Title: Polar metabolites in unstimulated mouse bone marrow-derived macrophages (positive-ion LC-MS)

Wild-type mouse bone marrow cells were differentiated into macrophages with M-CSF from L929-conditioned medium and left unstimulated for 18 h. Cell extracts in cold methanol/acetonitrile/water were analysed by reversed-phase LC-MS in positive-ion mode, which favours amino acids, amines and acylcarnitines.

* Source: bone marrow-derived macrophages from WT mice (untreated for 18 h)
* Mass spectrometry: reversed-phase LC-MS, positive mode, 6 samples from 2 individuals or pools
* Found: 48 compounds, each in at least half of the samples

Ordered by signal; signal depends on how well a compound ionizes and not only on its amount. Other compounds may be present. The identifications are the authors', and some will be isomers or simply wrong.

* Creatine
* Spermidine
* Glutamic acid
* Leucine
* Phosphoethanolamine
* Glycine
* Alanine
* Nicotinamide
* Valine
* Picolinic acid
* Proline
* Arginine
* Threonine
* Glutamine
* Citrulline
* Lysine
* 5-Oxoproline
* Tryptophan
* Cysteine
* Tyrosine
* Methionine
* Phenylalanine
* Serine
* Dimethylglycine
* Putrescine
* trans-4-Hydroxyproline
* Methionine sulfoxide
* Carnitine
* Histidine
* Aspartic acid
* CMP
* N-Acetylornithine
* Guanidoacetic acid
* Spermine
* N-Acetylcitrulline
* CAR 3:0
* gamma-Glutamylalanine
* gamma-Glutamylputrescine
* Ornithine
* Creatinine
* S-Glutathionylcysteine
* Cytosine
* CAR 5:0
* gamma-Glutamylglutamine
* CAR 6:0
* Indolepyruvic acid
* CAR 8:0
* Allantoic acid

Creatine is the strongest signal, followed by spermidine and glutamate, and most proteinogenic amino acids fall in the upper half of the list. Short-chain acylcarnitines rank low. Leucine and isoleucine have the same mass, so the leucine entry may include isoleucine.